## Phosphatidylinositol 3,4,5-trisphosphate 5-phosphatase 2 (Inppl1) in Rattus norvegicus

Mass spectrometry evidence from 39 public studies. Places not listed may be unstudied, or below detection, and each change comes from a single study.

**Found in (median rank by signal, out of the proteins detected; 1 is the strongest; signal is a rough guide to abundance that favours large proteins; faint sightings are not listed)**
Sertoli cells	#410 of 4400 (1 study)
primitive heart tube	#1200 of 7100 (1 study)
INS-1 832/13 cells	#950 of 3200 (1 study)
left ventricle	#1200 of 5400 (1 study)
right ventricle	#1300 of 5300 (1 study)
neurointermediate lobe of pituitary	#1700 of 7400 (2 studies, 1500 to 1900)
heart	#1400 of 4400 (7 studies, 670 to 2700)
left atrium	#1600 of 5600 (1 study)
right atrium	#1600 of 5700 (1 study)
heart primordium	#1900 of 7200 (1 study)
oligodendrocyte precursor cells	#1300 of 3400 (1 study)
spermatocytes	#1500 of 4300 (1 study)
cardiomyocytes	#1600 of 4200 (2 studies, 1200 to 1900)
heart left ventricle	#1500 of 3400 (3 studies, 1200 to 1900)
RCS cells	#1600 of 3400 (1 study)
heart ventricle	#1300 of 2100 (1 study)
frontal cortex	#2600 of 6700 (1 study)
spinal cord	#2600 of 6600 (3 studies, 2200 to 4600)
testis	#2100 of 4200 (2 studies, 2000 to 2200)
spermatids	#2100 of 4200 (1 study)
PC12 cells	#1800 of 2900 (2 studies, 1300 to 2200)
skeletal muscle	#1900 of 3400 (1 study)
NR8383 cells	#2900 of 6000 (1 study)
INS-1 cells	#2700 of 5000 (1 study)
INS-1E cells	#4000 of 10000 (1 study)
hippocampus	#3700 of 7300 (2 studies, 3500 to 3900)
cerebellar white matter	#3200 of 4900 (1 study)
submandibular gland	#3100 of 4700 (1 study)
trigeminal ganglion	#3200 of 4800 (1 study)
cerebellum molecular layer	#3300 of 5100 (1 study)
kidney	#4700 of 7300 (3 studies, 3500 to 5400)

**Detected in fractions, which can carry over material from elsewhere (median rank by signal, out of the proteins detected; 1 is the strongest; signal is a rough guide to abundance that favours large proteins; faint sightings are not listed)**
L6 myoblasts, membranes	#1100 of 6200 (1 study)
INS-1E cells, cytoplasm	#1900 of 6800 (1 study)

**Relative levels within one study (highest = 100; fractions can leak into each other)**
skeletal muscle 100, testis 98, kidney 42, lung 35
fractions of INS-1E cells: cytoplasm 100, whole 33, nucleus 17, membranes 9

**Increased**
1 day of differentiation vs undifferentiated myoblasts, in membrane-enriched fraction of rat L6 myoblast cell line differentiated into myotubes: 1.4× (n=3)
3 days of differentiation vs undifferentiated myoblasts, in membrane-enriched fraction of rat L6 myoblast cell line differentiated into myotubes: 1.6× (n=3)
7-day myotubes vs undifferentiated myoblasts, in membrane-enriched fraction of rat L6 myoblast cell line differentiated into myotubes: 1.6× (n=3)

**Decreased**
Torin1 vs untreated, Fam134a/b/c triple knockout, in rat RCS chondrosarcoma cells: 1.5× (n=4)

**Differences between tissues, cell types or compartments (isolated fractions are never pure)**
cytoplasm vs total lysate, in Rattus norvegicus INS-1E cells: 2.3× higher (n=3)
membrane fraction vs total lysate, in Rattus norvegicus INS-1E cells: 4.2× lower (n=3)
nucleus vs total lysate, in Rattus norvegicus INS-1E cells: 2× lower (n=3)
left atrium vs left ventricle, in heart tissue of rats: 1.6× lower (n=3)
right atrium vs right ventricle, in heart tissue of rats: 1.5× lower (n=3)
leg muscle vs kidney, in Rattus norvegicus: 2.3× higher (n=4)
testis vs kidney, in Rattus norvegicus: 2.3× higher (n=4)

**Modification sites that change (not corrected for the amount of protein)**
S922 phosphorylation (Q9WVR3): aripiprazole vs untreated, in differentiated rat L6 myotubes: 2× higher (n=4)
S922 phosphorylation (Q9WVR3): thapsigargin vs untreated, in differentiated rat L6 myotubes: quantified only in thapsigargin (n=4)